Title: nirQ (Denitrification regulatory protein NirQ), Pseudomonas aeruginosa [Q51481]

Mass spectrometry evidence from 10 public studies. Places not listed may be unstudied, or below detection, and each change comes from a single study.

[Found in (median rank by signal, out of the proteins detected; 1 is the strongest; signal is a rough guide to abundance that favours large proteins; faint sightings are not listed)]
• cultured cells (Pseudomonas aeruginosa with Pseudomonas phage WCHPA-P1) — rank 560 of 3400 (1 study)
• cultured cells — rank 1700 of 2800 (7 studies, 33 to 2600)

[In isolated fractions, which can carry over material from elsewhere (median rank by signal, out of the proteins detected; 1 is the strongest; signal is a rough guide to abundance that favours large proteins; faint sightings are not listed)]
• cultured cells, extracellular vesicles — rank 350 of 1800 (1 study)

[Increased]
• Pseudomonas aeruginosa UCBPP-PA14 cells in MOPS minimal medium | nutrient-replete growth vs 48 h nitrogen starvation | 5.5-fold (n=4)

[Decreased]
• Pseudomonas aeruginosa cultured in LB medium to early stationary phase | oxaborole-resistant mutant 10 vs wild type | 2.2-fold (n=4)
• Pseudomonas aeruginosa cultured in LB medium to early stationary phase | oxaborole-resistant mutant 11 vs wild type | 2-fold (n=4)